# At4g04180 P-loop containing nucleoside triphosphate hydrolases superfamily protein, Arabidopsis thaliana [A0A1P8B7N0]

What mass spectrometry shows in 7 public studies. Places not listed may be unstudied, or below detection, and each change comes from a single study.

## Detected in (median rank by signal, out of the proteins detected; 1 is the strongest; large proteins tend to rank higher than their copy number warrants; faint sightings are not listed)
- seedling: rank 3300 of 5800 (1 study)
- seed: rank 4100 of 7800 (1 study)

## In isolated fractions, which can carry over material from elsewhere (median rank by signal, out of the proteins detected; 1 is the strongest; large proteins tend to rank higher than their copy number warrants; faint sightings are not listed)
- cell suspension culture, soluble fraction: rank 1100 of 6000 (1 study)

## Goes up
- Cvi-0 vs Col-0, imbibed seeds, polysomal fraction [seeds of Arabidopsis thaliana accession Cvi-0 vs seeds of Arabidopsis thaliana accession Col-0]: 3.2x (n=3)
- 150 mM NaCl for 2 days vs untreated, in Col-0 [seedlings of Arabidopsis thaliana Col-0]: quantified only in Col-0 salt (n=3)
- nitrogen starvation vs control with nitrogen, in atg8 nine-gene mutant [Arabidopsis thaliana plants]: 2.7x (n=4)

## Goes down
- nitrogen starvation vs control with nitrogen [Arabidopsis thaliana Col-0 plants]: 2.2x (n=4)

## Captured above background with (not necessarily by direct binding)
- YFP-RH3 pull-down vs untransformed control, Pst DC3000 hrcC- inoculated [anti-GFP pull-downs from leaves of adult Arabidopsis thaliana plants inoculated with Pseudomonas syringae pv. tomato DC3000 hrcC-]: quantified only in RH3 hrcC- (n=3)
- YFP-RH3 pull-down vs untransformed control, Pst DC3000 (HopZ1a) inoculated [anti-GFP pull-downs from leaves of adult Arabidopsis thaliana plants inoculated with Pseudomonas syringae pv. tomato DC3000 (HopZ1a)]: quantified only in RH3 HopZ1a (n=3)